## Danio rerio chymotrypsin (ctrb.1)

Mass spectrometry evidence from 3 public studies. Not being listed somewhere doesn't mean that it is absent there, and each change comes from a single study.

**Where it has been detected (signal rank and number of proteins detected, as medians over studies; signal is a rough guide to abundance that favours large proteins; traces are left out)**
• gastrointestinal tract	rank 9 of 1700 (1 study)
• testis	rank 160 of 1100 (1 study)
• liver	rank 190 of 700 (1 study)
• sperm	rank 1700 of 4700 (1 study)